Title: Zfp57 Zinc finger protein 57, Mus musculus

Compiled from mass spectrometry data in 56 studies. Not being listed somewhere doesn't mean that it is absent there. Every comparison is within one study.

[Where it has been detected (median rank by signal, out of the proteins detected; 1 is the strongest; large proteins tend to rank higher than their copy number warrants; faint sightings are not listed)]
* late 2-cell embryo — rank 290 of 5200 (2 studies, 170 to 400)
* MII oocytes — rank 350 of 5200 (2 studies, 170 to 530)
* late 1-cell embryo — rank 390 of 5200 (2 studies, 220 to 560)
* 4-cell embryo — rank 740 of 3600 (2 studies, 430 to 1100)
* 8-cell embryo — rank 1100 of 3900 (2 studies, 550 to 1600)
* oocytes — rank 1000 of 2800 (4 studies, 240 to 1500)
* CGR8 cells — rank 1500 of 6000 (1 study)
* 2-cell embryo — rank 1000 of 2200 (1 study)
* embryonic stem cells — rank 1700 of 5000 (23 studies, middle half 1400 to 2100)
* 1-cell embryo — rank 1200 of 2500 (1 study)
* pluripotent stem cells — rank 2400 of 7000 (1 study)
* Hepa 1-6 cells — rank 2500 of 6100 (2 studies, 2300 to 2600)
* gastruloids — rank 2400 of 5000 (1 study)
* cortical neurons — rank 3700 of 7000 (2 studies, 3300 to 4200)
* MH22a cells — rank 3500 of 6300 (1 study)
* embryo head — rank 4000 of 7400 (1 study)
* hepatoma cells — rank 4700 of 8600 (1 study)
* posterior presomitic mesoderm — rank 5100 of 7400 (1 study)
* anterior presomitic mesoderm — rank 5200 of 7500 (1 study)
* embryonic fibroblasts — rank 6000 of 8800 (1 study)
* primary neurons — rank 6200 of 9200 (1 study)

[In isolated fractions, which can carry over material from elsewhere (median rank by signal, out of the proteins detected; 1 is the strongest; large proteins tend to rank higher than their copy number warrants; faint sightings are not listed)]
* embryonic stem cells, chromatin — rank 550 of 3900 (4 studies, 330 to 1100)
* early differentiated embryonic stem cells, chromatin — rank 1100 of 4200 (1 study)

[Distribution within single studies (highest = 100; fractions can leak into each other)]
* late 2-cell embryo 100, 4-cell embryo 93, MII oocytes 75, 8-cell embryo 74, down to blastocyst 18
* fractions of neural stem cells: cytosol 100, whole 55, nucleus 49

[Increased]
* mouse embryonic stem cells (E14TG2a) differentiated towards epiblast-like cells | 24 h of epiblast-like cell induction vs untreated | 1.5× (n=4)
* mouse E14Tg2a embryonic stem cells | serum/LIF steady state vs 2iL ground state | 1.9× (n=3)
* mouse E14Tg2a embryonic stem cells | 2iL to serum/LIF for 1 day vs 2iL | 2× (n=3)
* neocortex lysate of CD-1 mice | E15.5 vs E14 | 1.9× (n=3)
* oocytes isolated from mouse ovaries | postnatal day 5 vs day 2 | 6.3× (n=6)
* oocytes isolated from mouse ovaries | postnatal day 10 vs day 5 | 1.9× (n=6)

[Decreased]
* mouse embryonic stem cells (E14TG2a) differentiated towards epiblast-like cells | 48 h of epiblast-like cell induction vs untreated | 1.8× (n=4)
* mouse embryonic stem cells (E14TG2a) differentiated towards epiblast-like cells | 72 h of epiblast-like cell induction vs untreated | 8.2× (n=4)
* chromatin purified by SPACE from 46C mouse embryonic stem cells | 2i + LIF medium vs serum + LIF medium | 1.5× (n=2)
* epiblast-like cells differentiated for 48 h from mouse J1 embryonic stem cells vs naive mouse J1 embryonic stem cells cultured in 2i/LIF | epiblast-like cells (48 h differentiation) vs naive embryonic stem cells, both wild type | 2.7× (n=3)
* mouse embryonic stem cell-derived gastruloids | 48 h vs 0 h | 1.9× (n=3)
* mouse embryonic stem cell-derived gastruloids | 72 h vs 0 h | 7.8× (n=3)
* mouse embryonic stem cell-derived gastruloids | 96 h vs 0 h | 5× (n=3)
* mouse embryonic stem cell-derived gastruloids | 120 h vs 0 h | 5.2× (n=3)

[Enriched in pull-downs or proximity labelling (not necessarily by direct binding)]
* anti-GFP pull-downs from nuclear extracts of mouse E14 embryonic stem cells | Mta2-GFP pull-down vs untagged control pull-down, both after Mbd3 deletion | quantified only in Mta2 bait Mbd3 deleted (n=3, technical repeats)
* anti-FLAG pull-downs from formaldehyde-crosslinked doxycycline-inducible Dppa3-FLAG mouse embryonic stem cells | DPPA3-FLAG anti-FLAG pull-down vs control IgG | 2.5× (n=3)
* streptavidin pull-downs after antibody-targeted ProtA-Turbo biotinylation in mouse embryonic stem cells | H3K9me3-targeted ProtA-Turbo vs IgG-targeted control, in Suv39h wild-type cells | 3.9× (n=2)
* streptavidin pull-downs after antibody-targeted ProtA-Turbo biotinylation in mouse embryonic stem cells | H3K9me3-targeted ProtA-Turbo vs IgG-targeted control, in Suv39h1/2 double knockout cells | 5× (n=3)
* anti-FLAG pull-downs from crosslinked chromatin of mouse embryonic stem cells | wild-type Morc3-3xFLAG rescue pull-down vs untagged control pull-down | quantified only in Morc3 wt rescue (n=3)
* anti-TET1 ChIP-MS pull-downs from mouse embryonic stem cells grown in serum plus LIF | TET1 pull-down from wild-type cells vs Tet1 knockout cells | quantified only in wild type (n=3)
* streptavidin pull-downs of biotinylated proteins from nuclei of mouse embryonic stem cells | full-length ZFP57-TurboID pull-down vs TurboID alone | quantified only in ZFP57 full-length TurboID (n=4)
* ChIP pull-downs of crosslinked chromatin from mouse R1E embryonic stem cells | TRF2 ChIP vs IgG ChIP | 12× (n=4)
* EU-RNA click-chemistry pull-downs from mouse embryonic stem cells | EU-labelled vs no-EU control, 0 h of NANOG degradation | quantified only in EU 0 h (n=3)

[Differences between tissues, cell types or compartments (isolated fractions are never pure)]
* FACS-sorted cells from mouse embryonic stem cell-derived gastruloids | BFP-positive vs reporter-negative cells | 6.4× higher (n=3)
* mouse neural stem cells | nucleus vs cytosol | 1.8× lower (n=4)

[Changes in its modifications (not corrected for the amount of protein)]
* S181 phosphorylation (Q8C6P8): mouse embryonic stem cells (E14TG2a) differentiated towards epiblast-like cells | 6 h of epiblast-like cell induction vs untreated | quantified only in 6 h (n=4)
* T386 phosphorylation (UID68757): mouse IB10 embryonic stem cells | 0.1 Gy X-rays vs unirradiated, 24 h after irradiation | 2× higher (n=6)